== Hexacosanoic acid ==

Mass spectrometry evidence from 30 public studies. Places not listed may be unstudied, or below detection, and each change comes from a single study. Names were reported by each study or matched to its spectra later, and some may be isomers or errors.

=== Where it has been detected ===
blood plasma (Homo sapiens); 5 studies
blood serum (Homo sapiens); 2 studies
cultured cells (Acinetobacter johnsonii); 1 study
cultured cells (Acinetobacter radioresistens); 1 study
eggs (Aedes albopictus); 1 study
bulb (Allium sativum); 1 study
inflorescence (Arabidopsis thaliana); 1 study
leaf (Arabidopsis thaliana); 1 study
root (Arabidopsis thaliana); 1 study
blood plasma (Bos taurus); 1 study
uterine fluid (Bos taurus); 1 study
feces (Felis catus); 1 study
fruit (Fragaria x ananassa); 1 study
pancreas (Homo sapiens); 1 study
cerebrospinal fluid (Homo sapiens); 1 study
keratinocytes (Homo sapiens); 1 study
sputum (Homo sapiens); 1 study
pancreatic cyst fluid (Homo sapiens); 1 study
blood (Homo sapiens); 1 study
K562 cells (Homo sapiens); 1 study
feces (Homo sapiens); 1 study
leaf (Lactuca sativa); 1 study
fruit (Malus domestica); 1 study
NIH-3T3 cells (Mus musculus); 1 study
blood plasma (Mus musculus); 1 study
cecal contents (Mus musculus with Bacteroides thetaiotaomicron with Clostridium sporogenes with Escherichia coli); 1 study
cecal contents (Mus musculus with Bacteroides thetaiotaomicron with Clostridium sporogenes with Escherichia coli with Clostridioides difficile); 1 study
heart (Mus musculus); 1 study
liver (Mus musculus); 1 study
leaf (Ocimum basilicum); 1 study
caryopsis (Oryza sativa); 1 study
leaf (Panicum maximum); 1 study
amniotic fluid (Rattus norvegicus); 1 study
fruit (Solanum lycopersicum); 1 study
anther (Zea mays); 1 study

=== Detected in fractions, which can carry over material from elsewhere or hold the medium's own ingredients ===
cultured cells, culture medium (Acinetobacter johnsonii); 1 study
cultured cells, culture medium (Acinetobacter radioresistens); 1 study
BeWo cells, culture medium (Homo sapiens); 1 study

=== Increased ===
mature seeds (caryopses) of rice | cultivar Kasalath (indica) vs cultivar Nipponbare (japonica) | 1.5-fold (n=4)

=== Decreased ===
human K562 cells | 1000 nM methotrexate (24 h) vs vehicle | 1.5-fold (n=10)